# Sus scrofa sarcoplasmic reticulum histidine-rich calcium-binding protein (XP_003127335.2)

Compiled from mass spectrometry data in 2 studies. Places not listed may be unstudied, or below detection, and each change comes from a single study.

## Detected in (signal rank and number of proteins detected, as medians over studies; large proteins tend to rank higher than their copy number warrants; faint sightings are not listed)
- triceps brachii muscle | rank 240 of 950 (1 study)
- biceps femoris muscle | rank 290 of 910 (1 study)
- skeletal muscle | rank 440 of 1800 (2 studies, 420 to 460)
- heart | rank 440 of 1300 (2 studies, 330 to 540)
- skeletal muscle (thigh) | rank 680 of 1700 (1 study)
- skeletal muscle (upper arm) | rank 680 of 1600 (1 study)

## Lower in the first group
- DMD exon 52 deletion vs wild type, younger than 1 week — skeletal muscle of domestic pigs — 1.8-fold (n=4)